**CALU – Calumenin in Sus scrofa**

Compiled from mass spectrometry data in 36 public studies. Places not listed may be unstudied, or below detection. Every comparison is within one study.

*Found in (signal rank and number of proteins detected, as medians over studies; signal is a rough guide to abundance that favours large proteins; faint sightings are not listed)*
endometrium — rank 75 of 5100 (1 study)
anterior pituitary cells — rank 89 of 6400 (1 study)
breast — rank 59 of 2200 (1 study)
skeletal muscle — rank 98 of 780 (1 study)
articular cartilage — rank 98 of 520 (1 study)
left atrium — rank 340 of 5200 (1 study)
left ventricle — rank 350 of 5000 (1 study)
granulosa cells — rank 310 of 3700 (2 studies, 98 to 520)
fermented sausage (Sus scrofa with Lactococcus lactis) — rank 220 of 1900 (1 study)
pancreatic ductal organoids — rank 480 of 8300 (1 study)
lung — rank 380 of 4600 (1 study)
longissimus dorsi muscle — rank 410 of 5100 (1 study)
right atrium — rank 420 of 5200 (1 study)
right ventricle — rank 430 of 5000 (1 study)
lung lower lobe — rank 430 of 3200 (1 study)
lung upper lobe — rank 450 of 2900 (1 study)
oocytes — rank 350 of 1700 (1 study)
lung — rank 420 of 2400 (1 study)
pancreas — rank 730 of 6500 (2 studies, 660 to 800)
airway leukocytes — rank 450 of 2400 (1 study)
skeletal muscle — rank 510 of 3000 (1 study)
liver — rank 570 of 3700 (2 studies, 350 to 790)
heart left ventricle — rank 540 of 2400 (2 studies, 510 to 560)
jejunum (Sus scrofa domesticus with Porcine epidemic diarrhea virus) — rank 410 of 1300 (1 study)
glomerulus — rank 440 of 1400 (1 study)
stomach pylorus — rank 690 of 3000 (1 study)
cerebral cortex — rank 840 of 4600 (1 study)
distal colon — rank 800 of 3200 (1 study)
cecum — rank 900 of 3500 (1 study)
small intestine submucosa — rank 580 of 1300 (1 study)
caudate nucleus — rank 1200 of 5100 (1 study)
duodenum — rank 1100 of 3500 (1 study)
jejunum — rank 690 of 1300 (1 study)
proximal colon — rank 1200 of 3500 (1 study)
kidney — rank 1300 of 3300 (1 study)
vocal fold — rank 870 of 1600 (1 study)
peripheral blood mononuclear cells — rank 1200 of 2800 (1 study)
stomach fundus — rank 1100 of 2400 (1 study)
heart — rank 920 of 1400 (1 study)
jejunum — rank 1500 of 3500 (1 study)
sperm — rank 1100 of 1800 (1 study)
ileum — rank 1500 of 3300 (1 study)
heart — rank 1500 of 2400 (1 study)
pituitary gland — rank 2900 of 6400 (1 study)

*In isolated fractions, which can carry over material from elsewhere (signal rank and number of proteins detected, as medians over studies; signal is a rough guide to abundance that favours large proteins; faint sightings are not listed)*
breast, decellularized extracellular matrix — rank 120 of 1300 (1 study)
liver, microsomes — rank 150 of 1800 (1 study)
seminal plasma, extracellular vesicles — rank 170 of 1500 (2 studies, 15 to 320)

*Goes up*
PEDV infection vs uninfected control — jejunum of 7-day-old piglets — 2.3-fold (n=7)